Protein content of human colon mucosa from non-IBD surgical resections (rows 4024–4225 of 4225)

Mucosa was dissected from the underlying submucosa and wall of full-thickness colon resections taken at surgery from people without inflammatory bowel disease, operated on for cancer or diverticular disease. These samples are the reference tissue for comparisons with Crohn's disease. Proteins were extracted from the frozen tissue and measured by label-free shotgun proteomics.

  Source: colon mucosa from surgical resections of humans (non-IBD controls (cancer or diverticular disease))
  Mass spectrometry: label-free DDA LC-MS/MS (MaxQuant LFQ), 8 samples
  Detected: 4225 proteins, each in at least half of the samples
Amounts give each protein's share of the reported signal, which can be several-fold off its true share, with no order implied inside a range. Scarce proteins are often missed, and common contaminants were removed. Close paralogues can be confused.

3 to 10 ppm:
  HAPLN1
  KEAP1
  PRKAB1
  UBXN7

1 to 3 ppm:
  ACOX2
  ADA2
  AGAP1/AGAP3
  AGPAT5
  AHSP
  ALG3
  ALG9
  ALPL
  AMDHD2
  ANO9
  APOBEC3D/APOBEC3F
  ARHGEF18
  ARHGEF40
  ARL15
  ARSB
  ASPA
  ATL1
  ATM
  ATP1A2
  ATP8A1
  AZU1
  B4GALT1
  BECN1
  BPI
  BST1
  C2orf72
  CCDC186
  CCDC9
  CCNK
  CHAMP1
  CHD1L
  CHTOP
  CLN6
  CNNM3
  CNTN1
  COBLL1
  COIL
  COL5A1
  COMMD4
  COX17
  CPE
  CRBN
  CWC22
  DCAF7
  DCTN5
  DDX28
  DDX41
  DDX56
  DERL3
  DHX16
  DHX32
  DIDO1
  DNAAF10
  DPF2
  EBNA1BP2
  ELP4
  ENSA
  ENSP00000363988
  ENSP00000451132
  ENTPD2
  EXOSC1
  EXOSC2
  EXOSC3
  F13B
  F8A1
  FAR2
  FARP2
  FCGR2B
  FOXRED1
  FUT8
  GAB1
  GALNS
  GDA
  GPN1
  GPX8
  GTF3C2
  GUCY1A1
  GYPA
  HGD
  HSD17B7
  ITGA9
  KLF4
  LBP
  LCMT1
  LIG1
  LIPE
  LRCH4
  LRRC57
  LTN1
  MAGI3
  MAP4K4
  MCAT
  MDK
  MEAK7
  MICALL2
  MMP2
  MMP9
  MOCS1
  MPG
  MRPL10
  MRPL4
  MRPL55
  MSRA
  MST1R
  MTARC1
  MTHFD1L
  MTHFD2
  MYH10
  NACC1
  NCAPD2
  NIPBL
  NOL3
  NOSIP
  NUDT16L1
  NUP188
  OTULIN
  PI4KB
  PKN1
  PLEKHA7
  PODN
  POLD1
  POLR2D
  PPIC
  PPIG
  PRKCB
  PROM1
  PRTFDC1
  PRTN3
  PRUNE2
  PSEN1
  PTDSS1
  PTPN12
  QSOX2
  RAB3A
  RABGAP1L
  RBKS
  RBM28
  RBM5
  RFC3
  RFC4
  RFC5
  RNASEH2A
  RPRD1A
  RRS1
  RWDD1
  SELENOP
  SEPTIN1
  SFRP1
  SGPP1
  SI
  SIPA1
  SLC12A9
  SLC2A13
  SLC33A1
  SMIM12
  SPATA20
  SSC5D
  TBC1D10A
  TBC1D8B
  TEX10
  TGFBRAP1
  THEMIS2
  THG1L
  TIMM17B
  TMEM9B/TMEM9
  TNC
  TNFRSF14
  TPBG
  TPRKB
  TRAPPC4
  TRIM22
  TRMT1
  UBE2H
  UBE2L6
  UEVLD
  UGT8
  USP4
  UTP14A
  UTP18
  VPS39
  VPS8
  VRK1
  WDR36
  WDR43
  XPO4

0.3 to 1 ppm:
  CHKB
  CPS1
  CRTAP
  GTF3C3
  GTF3C4
  INTS5
  KCNAB2
  KHK
  NEDD4
  PCDH7
  PPP2R1B
  SHBG

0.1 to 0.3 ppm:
  ENPEP